== Nck2, Cytoplasmic protein in Rattus norvegicus [D4A3M8] ==

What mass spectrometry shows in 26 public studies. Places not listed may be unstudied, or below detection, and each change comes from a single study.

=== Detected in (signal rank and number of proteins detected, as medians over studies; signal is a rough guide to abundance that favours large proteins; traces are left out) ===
* visual cortex; rank 850 of 1900 (1 study)
* lung; rank 2200 of 7600 (2 studies, 1900 to 2400)
* frontal cortex; rank 1900 of 5800 (2 studies, 1700 to 2200)
* INS-1E cells; rank 2600 of 10000 (1 study)
* glomerulus; rank 2200 of 6200 (1 study)
* brain; rank 2300 of 5700 (2 studies, 1700 to 2900)
* hippocampus; rank 2200 of 5200 (6 studies, 1600 to 3300)
* submandibular gland; rank 2200 of 4700 (1 study)
* neurointermediate lobe of pituitary; rank 2700 of 7000 (1 study)
* primitive heart tube; rank 2800 of 7100 (1 study)
* RCS cells; rank 2000 of 3400 (1 study)
* skeletal muscle; rank 2000 of 3400 (1 study)
* spinal cord; rank 2800 of 6700 (2 studies, 1300 to 4300)
* testis; rank 2700 of 5600 (1 study)
* heart primordium; rank 3300 of 7200 (1 study)
* medial prefrontal cortex; rank 2700 of 4500 (1 study)
* kidney; rank 3700 of 7300 (3 studies, 3500 to 4500)
* atrial cardiomyocytes; rank 2900 of 4400 (1 study)
* bone marrow mesenchymal stromal cells; rank 3900 of 7300 (1 study)
* INS-1 cells; rank 3300 of 5000 (1 study)
* heart; rank 4100 of 6500 (2 studies, 4000 to 4100)

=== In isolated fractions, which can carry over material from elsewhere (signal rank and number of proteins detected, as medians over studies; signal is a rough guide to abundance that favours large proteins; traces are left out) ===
* INS-1E cells, nucleus; rank 1600 of 9300 (1 study)
* frontal cortex, synaptosomes; rank 1500 of 6700 (1 study)

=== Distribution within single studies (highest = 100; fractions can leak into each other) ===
* lung 100, skeletal muscle 80, testis 62, kidney 38
* fractions of INS-1E cells: nucleus 100, cytoplasm 53, whole 47, membranes 17

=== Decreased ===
* rat RCS chondrosarcoma cells; Torin1 vs untreated, wild type: 1.6x (n=4)

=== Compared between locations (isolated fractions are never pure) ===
* Rattus norvegicus INS-1E cells; membrane fraction vs total lysate: 3.3x lower (n=3)
* Rattus norvegicus INS-1E cells; nucleus vs total lysate: 2x higher (n=3)
* Rattus norvegicus; tubules vs glomeruli, after ex vivo perifusion: 6.5x lower (n=3)
* Rattus norvegicus; lung vs kidney: 2.4x higher (n=4)
* Rattus norvegicus; leg muscle vs kidney: 2.3x higher (n=4)
* Rattus norvegicus; testis vs kidney: 1.6x higher (n=4)